## SRPRB (Signal recognition particle receptor subunit beta), Canis lupus

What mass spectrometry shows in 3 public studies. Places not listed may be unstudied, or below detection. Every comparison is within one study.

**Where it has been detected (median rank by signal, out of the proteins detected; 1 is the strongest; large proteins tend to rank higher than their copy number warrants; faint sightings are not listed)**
* endothelial colony-forming cells; #1700 of 7200 (1 study)
* mammary tumor; #1400 of 2000 (1 study)

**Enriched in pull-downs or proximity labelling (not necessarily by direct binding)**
* streptavidin pull-downs from canine MDCK cells stably expressing OSBP-TurboID-HA vs streptavidin pull-downs from wild-type canine MDCK cells without TurboID; OSBP-TurboID vs wild-type cells without TurboID: 4.6-fold (n=3)